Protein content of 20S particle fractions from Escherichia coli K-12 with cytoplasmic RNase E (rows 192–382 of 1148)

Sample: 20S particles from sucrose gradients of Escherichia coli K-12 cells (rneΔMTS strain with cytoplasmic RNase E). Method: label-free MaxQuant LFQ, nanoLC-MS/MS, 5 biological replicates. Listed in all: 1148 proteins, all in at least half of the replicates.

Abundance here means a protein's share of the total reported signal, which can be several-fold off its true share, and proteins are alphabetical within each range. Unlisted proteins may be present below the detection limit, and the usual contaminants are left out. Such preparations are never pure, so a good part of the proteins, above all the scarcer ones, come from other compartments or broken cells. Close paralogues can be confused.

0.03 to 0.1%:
{"Gene name": "acpP", "Accession": "P0A6A8", "Known location": "cytoplasm"}
{"Gene name": "ahpF", "Accession": "P35340", "Known location": ""}
{"Gene name": "apt", "Accession": "P69503", "Known location": "cytoplasm"}
{"Gene name": "argS", "Accession": "P11875", "Known location": "cytoplasm"}
{"Gene name": "aroK", "Accession": "P0A6D7", "Known location": "cytoplasm"}
{"Gene name": "aspA", "Accession": "P0AC38", "Known location": ""}
{"Gene name": "atpH", "Accession": "P0ABA4", "Known location": "cell inner membrane"}
{"Gene name": "bamA", "Accession": "P0A940", "Known location": "cell outer membrane"}
{"Gene name": "can", "Accession": "P61517", "Known location": ""}
{"Gene name": "cdh", "Accession": "P06282", "Known location": "cell inner membrane"}
{"Gene name": "clpP", "Accession": "P0A6G7", "Known location": "cytoplasm"}
{"Gene name": "clpX", "Accession": "P0A6H1", "Known location": ""}
{"Gene name": "copA", "Accession": "Q59385", "Known location": "cell inner membrane and cytoplasm"}
{"Gene name": "cspE", "Accession": "P0A972", "Known location": "cytoplasm"}
{"Gene name": "cyoA", "Accession": "P0ABJ1", "Known location": "cell inner membrane"}
{"Gene name": "cysS", "Accession": "P21888", "Known location": "cytoplasm"}
{"Gene name": "darP", "Accession": "P0A8X0", "Known location": "cytoplasm"}
{"Gene name": "dcrB", "Accession": "P0AEE1", "Known location": "cell membrane"}
{"Gene name": "degP", "Accession": "P0C0V0", "Known location": "cell inner membrane"}
{"Gene name": "deoB", "Accession": "P0A6K6", "Known location": "cytoplasm"}
{"Gene name": "dksA", "Accession": "P0ABS1", "Known location": "cytoplasm"}
{"Gene name": "dolP", "Accession": "P64596", "Known location": "cell outer membrane"}
{"Gene name": "eda", "Accession": "P0A955", "Known location": "cytoplasm"}
{"Gene name": "elaB", "Accession": "P0AEH5", "Known location": "cell inner membrane"}
{"Gene name": "emrA", "Accession": "P27303", "Known location": "cell inner membrane"}
{"Gene name": "fabH", "Accession": "P0A6R0", "Known location": "cytoplasm"}
{"Gene name": "fabZ", "Accession": "P0A6Q6", "Known location": "cytoplasm"}
{"Gene name": "ffh", "Accession": "P0AGD7", "Known location": "cytoplasm"}
{"Gene name": "fis", "Accession": "P0A6R3", "Known location": "cytoplasm and nucleoid"}
{"Gene name": "fklB", "Accession": "P0A9L3", "Known location": "cytoplasm and periplasm"}
{"Gene name": "fldA", "Accession": "P61949", "Known location": ""}
{"Gene name": "fruK", "Accession": "P0AEW9", "Known location": ""}
{"Gene name": "ftsZ", "Accession": "P0A9A6", "Known location": "cytoplasm"}
{"Gene name": "glf", "Accession": "P37747", "Known location": ""}
{"Gene name": "glgA", "Accession": "P0A6U8", "Known location": ""}
{"Gene name": "glmM", "Accession": "P31120", "Known location": ""}
{"Gene name": "glpQ", "Accession": "P09394", "Known location": "periplasm"}
{"Gene name": "glyQ", "Accession": "P00960", "Known location": "cytoplasm"}
{"Gene name": "hemB", "Accession": "P0ACB2", "Known location": ""}
{"Gene name": "hemX", "Accession": "P09127", "Known location": "cell inner membrane"}
{"Gene name": "hisS", "Accession": "P60906", "Known location": "cytoplasm"}
{"Gene name": "hns", "Accession": "P0ACF8", "Known location": "cytoplasm and nucleoid"}
{"Gene name": "hpt", "Accession": "P0A9M2", "Known location": "cytoplasm"}
{"Gene name": "hslO", "Accession": "P0A6Y5", "Known location": "cytoplasm"}
{"Gene name": "hslU", "Accession": "P0A6H5", "Known location": "cytoplasm"}
{"Gene name": "hupA", "Accession": "P0ACF0", "Known location": "cytoplasm and nucleoid"}
{"Gene name": "katG", "Accession": "P13029", "Known location": ""}
{"Gene name": "lepA", "Accession": "P60785", "Known location": "cell inner membrane"}
{"Gene name": "lepB", "Accession": "P00803", "Known location": "cell inner membrane"}
{"Gene name": "lpoA", "Accession": "P45464", "Known location": "cell outer membrane"}
{"Gene name": "lysU", "Accession": "P0A8N5", "Known location": "cytoplasm"}
{"Gene name": "maeB", "Accession": "P76558", "Known location": ""}
{"Gene name": "map", "Accession": "P0AE18", "Known location": ""}
{"Gene name": "mdoB", "Accession": "P39401", "Known location": "cell inner membrane"}
{"Gene name": "mdoG", "Accession": "P33136", "Known location": "periplasm"}
{"Gene name": "metQ", "Accession": "P28635", "Known location": "cell membrane"}
{"Gene name": "miaB", "Accession": "P0AEI1", "Known location": "cytoplasm"}
{"Gene name": "mlaC", "Accession": "P0ADV7", "Known location": "periplasm"}
{"Gene name": "mlaF", "Accession": "P63386", "Known location": "cell inner membrane"}
{"Gene name": "msbA", "Accession": "P60752", "Known location": "cell inner membrane"}
{"Gene name": "mukE", "Accession": "P22524", "Known location": "cytoplasm and nucleoid"}
{"Gene name": "mukF", "Accession": "P60293", "Known location": "cytoplasm and nucleoid"}
{"Gene name": "ndk", "Accession": "P0A763", "Known location": "cytoplasm"}
{"Gene name": "nfuA", "Accession": "P63020", "Known location": ""}
{"Gene name": "ompA", "Accession": "P0A910", "Known location": "cell outer membrane"}
{"Gene name": "osmE", "Accession": "P0ADB1", "Known location": "cell inner membrane"}
{"Gene name": "pfkA", "Accession": "P0A796", "Known location": "cytoplasm"}
{"Gene name": "pheS", "Accession": "P08312", "Known location": "cytoplasm"}
{"Gene name": "potA", "Accession": "P69874", "Known location": "cell inner membrane"}
{"Gene name": "prfA", "Accession": "P0A7I0", "Known location": "cytoplasm"}
{"Gene name": "proQ", "Accession": "P45577", "Known location": "cytoplasm"}
{"Gene name": "pyrD", "Accession": "P0A7E1", "Known location": "cell membrane"}
{"Gene name": "rbsB", "Accession": "P02925", "Known location": "periplasm"}
{"Gene name": "recA", "Accession": "P0A7G6", "Known location": "cytoplasm"}
{"Gene name": "rfbB", "Accession": "P37759", "Known location": ""}
{"Gene name": "ridA", "Accession": "P0AF93", "Known location": "cytoplasm"}
{"Gene name": "rluD", "Accession": "P33643", "Known location": "cytoplasm"}
{"Gene name": "rodZ", "Accession": "P27434", "Known location": "cell inner membrane"}
{"Gene name": "rpmD", "Accession": "P0AG51", "Known location": ""}
{"Gene name": "rpsU", "Accession": "P68679", "Known location": ""}
{"Gene name": "sdaB", "Accession": "P30744", "Known location": ""}
{"Gene name": "sdhA", "Accession": "P0AC41", "Known location": "cell inner membrane"}
{"Gene name": "selA", "Accession": "P0A821", "Known location": "cytoplasm"}
{"Gene name": "skp", "Accession": "P0AEU7", "Known location": "periplasm"}
{"Gene name": "slyD", "Accession": "P0A9K9", "Known location": "cytoplasm"}
{"Gene name": "smpB", "Accession": "P0A832", "Known location": "cytoplasm"}
{"Gene name": "speA", "Accession": "P21170", "Known location": "periplasm"}
{"Gene name": "srmB", "Accession": "P21507", "Known location": "cytoplasm"}
{"Gene name": "ssb", "Accession": "P0AGE0", "Known location": ""}
{"Gene name": "sucC", "Accession": "P0A836", "Known location": ""}
{"Gene name": "sucD", "Accession": "P0AGE9", "Known location": ""}
{"Gene name": "suhB", "Accession": "P0ADG4", "Known location": "cytoplasm"}
{"Gene name": "tmaR", "Accession": "P0A8M6", "Known location": "cytoplasm"}
{"Gene name": "trpS", "Accession": "P00954", "Known location": "cytoplasm"}
{"Gene name": "truB", "Accession": "P60340", "Known location": ""}
{"Gene name": "trxA", "Accession": "P0AA25", "Known location": ""}
{"Gene name": "trxB", "Accession": "P0A9P4", "Known location": "cytoplasm"}
{"Gene name": "tyrS", "Accession": "P0AGJ9", "Known location": "cytoplasm"}
{"Gene name": "waaA", "Accession": "P0AC75", "Known location": "cell inner membrane"}
{"Gene name": "wzzB", "Accession": "P76372", "Known location": "cell inner membrane"}
{"Gene name": "yajG", "Accession": "P0ADA5", "Known location": "cell membrane"}
{"Gene name": "yajQ", "Accession": "P0A8E7", "Known location": ""}
{"Gene name": "ybaY", "Accession": "P77717", "Known location": "cell membrane"}
{"Gene name": "ybhC", "Accession": "P46130", "Known location": "cell outer membrane"}
{"Gene name": "ychF", "Accession": "P0ABU2", "Known location": ""}
{"Gene name": "ydcL", "Accession": "P64451", "Known location": "cell membrane"}
{"Gene name": "ygiQ", "Accession": "Q46861", "Known location": ""}
{"Gene name": "yidC", "Accession": "P25714", "Known location": "cell inner membrane"}
{"Gene name": "yqjD", "Accession": "P64581", "Known location": "cell inner membrane"}
{"Gene name": "zipA", "Accession": "P77173", "Known location": "cell inner membrane"}

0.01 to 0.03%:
{"Gene name": "acnA", "Accession": "P25516", "Known location": ""}
{"Gene name": "asnB", "Accession": "P22106", "Known location": ""}
{"Gene name": "aspC", "Accession": "P00509", "Known location": "cytoplasm"}
{"Gene name": "atpE", "Accession": "P68699", "Known location": "cell inner membrane"}
{"Gene name": "bamB", "Accession": "P77774", "Known location": "cell outer membrane"}
{"Gene name": "carB", "Accession": "P00968", "Known location": ""}
{"Gene name": "ddlA", "Accession": "P0A6J8", "Known location": "cytoplasm"}
{"Gene name": "deoC", "Accession": "P0A6L0", "Known location": "cytoplasm"}
{"Gene name": "elbB", "Accession": "P0ABU5", "Known location": ""}
{"Gene name": "folB", "Accession": "P0AC16", "Known location": ""}
{"Gene name": "frmA", "Accession": "P25437", "Known location": "cytoplasm"}
{"Gene name": "gadA", "Accession": "P69908", "Known location": ""}
{"Gene name": "glnH", "Accession": "P0AEQ3", "Known location": "periplasm"}
{"Gene name": "gmhA", "Accession": "P63224", "Known location": "cytoplasm"}
{"Gene name": "gpt", "Accession": "P0A9M5", "Known location": "cell inner membrane"}
{"Gene name": "grxD", "Accession": "P0AC69", "Known location": "cytoplasm"}
{"Gene name": "hemL", "Accession": "P23893", "Known location": "cytoplasm"}
{"Gene name": "hflK", "Accession": "P0ABC7", "Known location": "cell inner membrane"}
{"Gene name": "hpf", "Accession": "P0AFX0", "Known location": ""}
{"Gene name": "htpX", "Accession": "P23894", "Known location": "cell inner membrane"}
{"Gene name": "kbl", "Accession": "P0AB77", "Known location": ""}
{"Gene name": "lptB", "Accession": "P0A9V1", "Known location": "cytoplasm and cell inner membrane"}
{"Gene name": "lpxD", "Accession": "P21645", "Known location": ""}
{"Gene name": "manZ", "Accession": "P69805", "Known location": "cell inner membrane"}
{"Gene name": "mdlB", "Accession": "P0AAG5", "Known location": "cell inner membrane"}
{"Gene name": "metN", "Accession": "P30750", "Known location": "cell inner membrane"}
{"Gene name": "mgtA", "Accession": "P0ABB8", "Known location": "cell inner membrane"}
{"Gene name": "mnmG", "Accession": "P0A6U3", "Known location": "cytoplasm"}
{"Gene name": "mrcA", "Accession": "P02918", "Known location": "cell inner membrane"}
{"Gene name": "nfsA", "Accession": "P17117", "Known location": ""}
{"Gene name": "nfsB", "Accession": "P38489", "Known location": ""}
{"Gene name": "nlpD", "Accession": "P0ADA3", "Known location": "cell inner membrane"}
{"Gene name": "nrdB", "Accession": "P69924", "Known location": ""}
{"Gene name": "nuoG", "Accession": "P33602", "Known location": "cytoplasm and cell inner membrane"}
{"Gene name": "osmC", "Accession": "P0C0L2", "Known location": "cytoplasm"}
{"Gene name": "osmY", "Accession": "P0AFH8", "Known location": "periplasm"}
{"Gene name": "pepN", "Accession": "P04825", "Known location": "cell inner membrane"}
{"Gene name": "pepQ", "Accession": "P21165", "Known location": ""}
{"Gene name": "ppiB", "Accession": "P23869", "Known location": "cytoplasm"}
{"Gene name": "prfC", "Accession": "P0A7I4", "Known location": "cytoplasm"}
{"Gene name": "prlC", "Accession": "P27298", "Known location": ""}
{"Gene name": "proP", "Accession": "P0C0L7", "Known location": "cell inner membrane"}
{"Gene name": "proX", "Accession": "P0AFM2", "Known location": "periplasm"}
{"Gene name": "pstB", "Accession": "P0AAH0", "Known location": "cell inner membrane"}
{"Gene name": "purB", "Accession": "P0AB89", "Known location": ""}
{"Gene name": "purL", "Accession": "P15254", "Known location": "cytoplasm"}
{"Gene name": "pykA", "Accession": "P21599", "Known location": ""}
{"Gene name": "rho", "Accession": "P0AG30", "Known location": ""}
{"Gene name": "ribE", "Accession": "P61714", "Known location": ""}
{"Gene name": "rimP", "Accession": "P0A8A8", "Known location": "cytoplasm"}
{"Gene name": "rlmI", "Accession": "P75876", "Known location": "cytoplasm"}
{"Gene name": "rlmN", "Accession": "P36979", "Known location": "cytoplasm"}
{"Gene name": "rnb", "Accession": "P30850", "Known location": "cytoplasm"}
{"Gene name": "rph", "Accession": "P0CG18", "Known location": ""}
{"Gene name": "rpiA", "Accession": "P0A7Z0", "Known location": ""}
{"Gene name": "rpmE", "Accession": "P0A7M9", "Known location": ""}
{"Gene name": "rsfS", "Accession": "P0AAT6", "Known location": "cytoplasm"}
{"Gene name": "sdaC", "Accession": "P0AAD6", "Known location": "cell inner membrane"}
{"Gene name": "speB", "Accession": "P60651", "Known location": ""}
{"Gene name": "talA", "Accession": "P0A867", "Known location": "cytoplasm"}
{"Gene name": "tdh", "Accession": "P07913", "Known location": "cytoplasm"}
{"Gene name": "tgt", "Accession": "P0A847", "Known location": ""}
{"Gene name": "thiI", "Accession": "P77718", "Known location": "cytoplasm"}
{"Gene name": "tktB", "Accession": "P33570", "Known location": ""}
{"Gene name": "tolQ", "Accession": "P0ABU9", "Known location": "cell inner membrane"}
{"Gene name": "trmJ", "Accession": "P0AE01", "Known location": "cytoplasm"}
{"Gene name": "wbbI", "Accession": "P37749", "Known location": "cytoplasm"}
{"Gene name": "wrbA", "Accession": "P0A8G6", "Known location": ""}
{"Gene name": "yahK", "Accession": "P75691", "Known location": ""}
{"Gene name": "ybiS", "Accession": "P0AAX8", "Known location": "periplasm"}
{"Gene name": "ycaC", "Accession": "P21367", "Known location": ""}
{"Gene name": "ycaO", "Accession": "P75838", "Known location": ""}
{"Gene name": "ycbZ", "Accession": "P75867", "Known location": ""}
{"Gene name": "yeeN", "Accession": "P0A8A2", "Known location": "cytoplasm"}
{"Gene name": "ygfZ", "Accession": "P0ADE8", "Known location": "cytoplasm"}
{"Gene name": "yggE", "Accession": "P0ADS6", "Known location": ""}
{"Gene name": "yghJ", "Accession": "P0CK95", "Known location": "cell inner membrane"}
{"Gene name": "yhgF", "Accession": "P46837", "Known location": ""}
{"Gene name": "yibN", "Accession": "P0AG27", "Known location": ""}
{"Gene name": "yncE", "Accession": "P76116", "Known location": ""}
{"Gene name": "zwf", "Accession": "P0AC53", "Known location": ""}